**LOC100797345 Peptidase A1 domain-containing protein, Glycine max [I1KYC6]**

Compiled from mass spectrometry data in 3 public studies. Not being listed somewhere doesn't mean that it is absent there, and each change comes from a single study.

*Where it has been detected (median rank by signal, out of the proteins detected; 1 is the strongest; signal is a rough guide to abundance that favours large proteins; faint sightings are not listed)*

- leaf [#520 of 4500 (2 studies, 420 to 620)]
- root [#2300 of 5500 (1 study)]

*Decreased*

- roots including hypocotyl of 4-day-old soybean seedlings, cultivar Enrei; flooding (2 days) vs non-flooded, in wild type: 1.7-fold (n=3)
- roots including hypocotyl of 4-day-old soybean seedlings, flooding-tolerant mutant line; flooding (2 days) vs non-flooded, in mutant line: 2-fold (n=3)